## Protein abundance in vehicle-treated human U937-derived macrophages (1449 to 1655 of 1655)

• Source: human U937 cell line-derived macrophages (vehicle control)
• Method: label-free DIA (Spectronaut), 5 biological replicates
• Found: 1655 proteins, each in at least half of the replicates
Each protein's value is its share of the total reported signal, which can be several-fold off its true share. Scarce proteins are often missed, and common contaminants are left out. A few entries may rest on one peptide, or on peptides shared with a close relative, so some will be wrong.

{"rank": 1449, "gene": "NAA15", "share (ppm)": 16}
{"rank": 1450, "gene": "TUSC2", "share (ppm)": 16}
{"rank": 1451, "gene": "WDR13", "share (ppm)": 16}
{"rank": 1452, "gene": "TTC33", "share (ppm)": 16}
{"rank": 1453, "gene": "FXR1", "share (ppm)": 16}
{"rank": 1454, "gene": "TFRC", "share (ppm)": 16}
{"rank": 1455, "gene": "SNRNP35", "share (ppm)": 16}
{"rank": 1456, "gene": "COQ8A", "share (ppm)": 16}
{"rank": 1457, "gene": "RBM19", "share (ppm)": 15}
{"rank": 1458, "gene": "PPIP5K2", "share (ppm)": 15}
{"rank": 1459, "gene": "EXD2", "share (ppm)": 15}
{"rank": 1460, "gene": "SLC25A12", "share (ppm)": 15}
{"rank": 1461, "gene": "MCM4", "share (ppm)": 15}
{"rank": 1462, "gene": "SLC4A1", "share (ppm)": 15}
{"rank": 1463, "gene": "POGLUT3", "share (ppm)": 15}
{"rank": 1464, "gene": "DHTKD1", "share (ppm)": 15}
{"rank": 1465, "gene": "CUL1", "share (ppm)": 15}
{"rank": 1466, "gene": "ANKS1A", "share (ppm)": 15}
{"rank": 1467, "gene": "COQ8B", "share (ppm)": 15}
{"rank": 1468, "gene": "FANCI", "share (ppm)": 15}
{"rank": 1469, "gene": "LARP4B", "share (ppm)": 14}
{"rank": 1470, "gene": "DIAPH2", "share (ppm)": 14}
{"rank": 1471, "gene": "MRPL41", "share (ppm)": 14}
{"rank": 1472, "gene": "CNOT7", "share (ppm)": 14}
{"rank": 1473, "gene": "PSMC1", "share (ppm)": 14}
{"rank": 1474, "gene": "THEM4", "share (ppm)": 14}
{"rank": 1475, "gene": "CSTB", "share (ppm)": 14}
{"rank": 1476, "gene": "CKAP5", "share (ppm)": 14}
{"rank": 1477, "gene": "PSMG2", "share (ppm)": 14}
{"rank": 1478, "gene": "FKBP4", "share (ppm)": 14}
{"rank": 1479, "gene": "XPO4", "share (ppm)": 14}
{"rank": 1480, "gene": "UAP1", "share (ppm)": 14}
{"rank": 1481, "gene": "ACOX1", "share (ppm)": 14}
{"rank": 1482, "gene": "STK38L", "share (ppm)": 14}
{"rank": 1483, "gene": "MORC2", "share (ppm)": 14}
{"rank": 1484, "gene": "NCAPD2", "share (ppm)": 13}
{"rank": 1485, "gene": "DHRSX", "share (ppm)": 13}
{"rank": 1486, "gene": "TRNT1", "share (ppm)": 13}
{"rank": 1487, "gene": "SNX8", "share (ppm)": 13}
{"rank": 1488, "gene": "CNST", "share (ppm)": 13}
{"rank": 1489, "gene": "TLN2", "share (ppm)": 13}
{"rank": 1490, "gene": "CLASP2", "share (ppm)": 13}
{"rank": 1491, "gene": "GSTM1", "share (ppm)": 13}
{"rank": 1492, "gene": "TUBE1", "share (ppm)": 13}
{"rank": 1493, "gene": "STXBP1", "share (ppm)": 13}
{"rank": 1494, "gene": "PAF1", "share (ppm)": 13}
{"rank": 1495, "gene": "ADPGK", "share (ppm)": 13}
{"rank": 1496, "gene": "CTR9", "share (ppm)": 13}
{"rank": 1497, "gene": "PBRM1", "share (ppm)": 13}
{"rank": 1498, "gene": "HECW2", "share (ppm)": 13}
{"rank": 1499, "gene": "LPXN", "share (ppm)": 13}
{"rank": 1500, "gene": "CDC73", "share (ppm)": 12}
{"rank": 1501, "gene": "MBD1", "share (ppm)": 12}
{"rank": 1502, "gene": "CYP2S1", "share (ppm)": 12}
{"rank": 1503, "gene": "ARHGAP17", "share (ppm)": 12}
{"rank": 1504, "gene": "ETFRF1", "share (ppm)": 12}
{"rank": 1505, "gene": "NAT1", "share (ppm)": 12}
{"rank": 1506, "gene": "DOLPP1", "share (ppm)": 12}
{"rank": 1507, "gene": "HADHB", "share (ppm)": 12}
{"rank": 1508, "gene": "CMTR1", "share (ppm)": 12}
{"rank": 1509, "gene": "ECI1", "share (ppm)": 12}
{"rank": 1510, "gene": "XAB2", "share (ppm)": 12}
{"rank": 1511, "gene": "DLGAP5", "share (ppm)": 12}
{"rank": 1512, "gene": "RIPOR1", "share (ppm)": 12}
{"rank": 1513, "gene": "IFRD2", "share (ppm)": 12}
{"rank": 1514, "gene": "CMAS", "share (ppm)": 12}
{"rank": 1515, "gene": "PLCG1", "share (ppm)": 12}
{"rank": 1516, "gene": "FIBP", "share (ppm)": 12}
{"rank": 1517, "gene": "TSEN34", "share (ppm)": 12}
{"rank": 1518, "gene": "DPCD", "share (ppm)": 11}
{"rank": 1519, "gene": "DNMT1", "share (ppm)": 11}
{"rank": 1520, "gene": "ST3GAL6", "share (ppm)": 11}
{"rank": 1521, "gene": "ITPA", "share (ppm)": 11}
{"rank": 1522, "gene": "TRPC4", "share (ppm)": 11}
{"rank": 1523, "gene": "INTS3", "share (ppm)": 11}
{"rank": 1524, "gene": "APPL1", "share (ppm)": 11}
{"rank": 1525, "gene": "ARMT1", "share (ppm)": 11}
{"rank": 1526, "gene": "ACAA2", "share (ppm)": 11}
{"rank": 1527, "gene": "BPI", "share (ppm)": 11}
{"rank": 1528, "gene": "ASMTL", "share (ppm)": 11}
{"rank": 1529, "gene": "NOM1", "share (ppm)": 11}
{"rank": 1530, "gene": "VPS28", "share (ppm)": 11}
{"rank": 1531, "gene": "PTPN23", "share (ppm)": 11}
{"rank": 1532, "gene": "XPO6", "share (ppm)": 11}
{"rank": 1533, "gene": "E2F4", "share (ppm)": 11}
{"rank": 1534, "gene": "MRI1", "share (ppm)": 11}
{"rank": 1535, "gene": "UBA2", "share (ppm)": 11}
{"rank": 1536, "gene": "GSTM4", "share (ppm)": 11}
{"rank": 1537, "gene": "BRPF1", "share (ppm)": 11}
{"rank": 1538, "gene": "CYB5R4", "share (ppm)": 11}
{"rank": 1539, "gene": "DCUN1D1", "share (ppm)": 11}
{"rank": 1540, "gene": "UTP3", "share (ppm)": 11}
{"rank": 1541, "gene": "KCMF1", "share (ppm)": 11}
{"rank": 1542, "gene": "CHD2", "share (ppm)": 11}
{"rank": 1543, "gene": "HECTD4", "share (ppm)": 11}
{"rank": 1544, "gene": "GNA13", "share (ppm)": 11}
{"rank": 1545, "gene": "COX7A2", "share (ppm)": 11}
{"rank": 1546, "gene": "USP8", "share (ppm)": 11}
{"rank": 1547, "gene": "DNMBP", "share (ppm)": 11}
{"rank": 1548, "gene": "IFRD1", "share (ppm)": 11}
{"rank": 1549, "gene": "PARP14", "share (ppm)": 10}
{"rank": 1550, "gene": "LOC102723996", "share (ppm)": 10}
{"rank": 1551, "gene": "WDR37", "share (ppm)": 10}
{"rank": 1552, "gene": "RBM12B", "share (ppm)": 10}
{"rank": 1553, "gene": "RAB8B", "share (ppm)": 10}
{"rank": 1554, "gene": "DPM1", "share (ppm)": 10}
{"rank": 1555, "gene": "PRPF40A", "share (ppm)": 10}
{"rank": 1556, "gene": "NUDT16", "share (ppm)": 10}
{"rank": 1557, "gene": "ATM", "share (ppm)": 10}
{"rank": 1558, "gene": "DENND4B", "share (ppm)": 10}
{"rank": 1559, "gene": "ADSL", "share (ppm)": 10}
{"rank": 1560, "gene": "PARVG", "share (ppm)": 10}
{"rank": 1561, "gene": "ARHGEF7", "share (ppm)": 10}
{"rank": 1562, "gene": "ABCF3", "share (ppm)": 10}
{"rank": 1563, "gene": "S100P", "share (ppm)": 9.9}
{"rank": 1564, "gene": "CENPF", "share (ppm)": 9.8}
{"rank": 1565, "gene": "CCNL1", "share (ppm)": 9.8}
{"rank": 1566, "gene": "LRSAM1", "share (ppm)": 9.8}
{"rank": 1567, "gene": "FRY", "share (ppm)": 9.7}
{"rank": 1568, "gene": "DCXR", "share (ppm)": 9.7}
{"rank": 1569, "gene": "TAF1", "share (ppm)": 9.7}
{"rank": 1570, "gene": "PIEZO1", "share (ppm)": 9.7}
{"rank": 1571, "gene": "RTCB", "share (ppm)": 9.7}
{"rank": 1572, "gene": "NANS", "share (ppm)": 9.6}
{"rank": 1573, "gene": "DNAJC9", "share (ppm)": 9.5}
{"rank": 1574, "gene": "NUTF2", "share (ppm)": 9.5}
{"rank": 1575, "gene": "NBAS", "share (ppm)": 9.4}
{"rank": 1576, "gene": "SH3RF3", "share (ppm)": 9.4}
{"rank": 1577, "gene": "THADA", "share (ppm)": 9.3}
{"rank": 1578, "gene": "MT-ND2", "share (ppm)": 9.2}
{"rank": 1579, "gene": "NOP9", "share (ppm)": 9.2}
{"rank": 1580, "gene": "RAB17", "share (ppm)": 9.2}
{"rank": 1581, "gene": "DIS3", "share (ppm)": 9.2}
{"rank": 1582, "gene": "PDSS1", "share (ppm)": 9.1}
{"rank": 1583, "gene": "DIS3L", "share (ppm)": 9.1}
{"rank": 1584, "gene": "AGFG2", "share (ppm)": 9}
{"rank": 1585, "gene": "TTI1", "share (ppm)": 9}
{"rank": 1586, "gene": "ZMPSTE24", "share (ppm)": 9}
{"rank": 1587, "gene": "GTPBP1", "share (ppm)": 8.9}
{"rank": 1588, "gene": "TMEM50B", "share (ppm)": 8.9}
{"rank": 1589, "gene": "METTL1", "share (ppm)": 8.9}
{"rank": 1590, "gene": "THEM6", "share (ppm)": 8.9}
{"rank": 1591, "gene": "BRAP", "share (ppm)": 8.8}
{"rank": 1592, "gene": "MAPK3", "share (ppm)": 8.8}
{"rank": 1593, "gene": "SELENBP1", "share (ppm)": 8.8}
{"rank": 1594, "gene": "NF2", "share (ppm)": 8.8}
{"rank": 1595, "gene": "GRK6", "share (ppm)": 8.8}
{"rank": 1596, "gene": "COPS5", "share (ppm)": 8.7}
{"rank": 1597, "gene": "SAMD4B", "share (ppm)": 8.7}
{"rank": 1598, "gene": "NFU1", "share (ppm)": 8.7}
{"rank": 1599, "gene": "GSTCD", "share (ppm)": 8.7}
{"rank": 1600, "gene": "UTP6", "share (ppm)": 8.5}
{"rank": 1601, "gene": "MADD", "share (ppm)": 8.4}
{"rank": 1602, "gene": "RRP9", "share (ppm)": 8.4}
{"rank": 1603, "gene": "MTG1", "share (ppm)": 8.4}
{"rank": 1604, "gene": "LACC1", "share (ppm)": 8.4}
{"rank": 1605, "gene": "ZFYVE19", "share (ppm)": 8.2}
{"rank": 1606, "gene": "SLC29A3", "share (ppm)": 8.2}
{"rank": 1607, "gene": "EIF2B4", "share (ppm)": 8.1}
{"rank": 1608, "gene": "TUBGCP3", "share (ppm)": 8.1}
{"rank": 1609, "gene": "NEURL4", "share (ppm)": 8.1}
{"rank": 1610, "gene": "SYF2", "share (ppm)": 8.1}
{"rank": 1611, "gene": "PTPMT1", "share (ppm)": 8}
{"rank": 1612, "gene": "SFMBT2", "share (ppm)": 7.9}
{"rank": 1613, "gene": "SRPRB", "share (ppm)": 7.9}
{"rank": 1614, "gene": "RO60", "share (ppm)": 7.9}
{"rank": 1615, "gene": "PYM1", "share (ppm)": 7.8}
{"rank": 1616, "gene": "POLR2H", "share (ppm)": 7.8}
{"rank": 1617, "gene": "MTMR3", "share (ppm)": 7.8}
{"rank": 1618, "gene": "WRN", "share (ppm)": 7.8}
{"rank": 1619, "gene": "CSTF3", "share (ppm)": 7.7}
{"rank": 1620, "gene": "MED6", "share (ppm)": 7.7}
{"rank": 1621, "gene": "H7C2Y5", "share (ppm)": 7.6}
{"rank": 1622, "gene": "GALK2", "share (ppm)": 7.5}
{"rank": 1623, "gene": "COPS6", "share (ppm)": 7.5}
{"rank": 1624, "gene": "PIGU", "share (ppm)": 7.5}
{"rank": 1625, "gene": "MRPS22", "share (ppm)": 7.4}
{"rank": 1626, "gene": "SAAL1", "share (ppm)": 7.4}
{"rank": 1627, "gene": "NBEAL2", "share (ppm)": 7.3}
{"rank": 1628, "gene": "ERO1A", "share (ppm)": 7.2}
{"rank": 1629, "gene": "TATDN3", "share (ppm)": 7.1}
{"rank": 1630, "gene": "GPR75-ASB3", "share (ppm)": 6.8}
{"rank": 1631, "gene": "NOL3", "share (ppm)": 6.7}
{"rank": 1632, "gene": "BRD1", "share (ppm)": 6.7}
{"rank": 1633, "gene": "MED30", "share (ppm)": 6.6}
{"rank": 1634, "gene": "SSSCA1", "share (ppm)": 6.5}
{"rank": 1635, "gene": "FRYL", "share (ppm)": 6.5}
{"rank": 1636, "gene": "MIOS", "share (ppm)": 6.5}
{"rank": 1637, "gene": "FTSJ3", "share (ppm)": 6.4}
{"rank": 1638, "gene": "GGACT", "share (ppm)": 6.2}
{"rank": 1639, "gene": "AGTPBP1", "share (ppm)": 6.2}
{"rank": 1640, "gene": "TTC38", "share (ppm)": 6.1}
{"rank": 1641, "gene": "CHST7", "share (ppm)": 6}
{"rank": 1642, "gene": "DHX34", "share (ppm)": 5.8}
{"rank": 1643, "gene": "LYSMD2", "share (ppm)": 5.7}
{"rank": 1644, "gene": "CYB5R3", "share (ppm)": 5.6}
{"rank": 1645, "gene": "BCCIP", "share (ppm)": 5.6}
{"rank": 1646, "gene": "SEC24B", "share (ppm)": 5.5}
{"rank": 1647, "gene": "UTP20", "share (ppm)": 5.2}
{"rank": 1648, "gene": "CHMP7", "share (ppm)": 5.2}
{"rank": 1649, "gene": "PSMC5", "share (ppm)": 5.1}
{"rank": 1650, "gene": "COMMD10", "share (ppm)": 5}
{"rank": 1651, "gene": "OSBP", "share (ppm)": 4.9}
{"rank": 1652, "gene": "GOLGA5", "share (ppm)": 4.5}
{"rank": 1653, "gene": "GEMIN4", "share (ppm)": 4.2}
{"rank": 1654, "gene": "TOMM40", "share (ppm)": 4.2}
{"rank": 1655, "gene": "TARBP1", "share (ppm)": 2.9}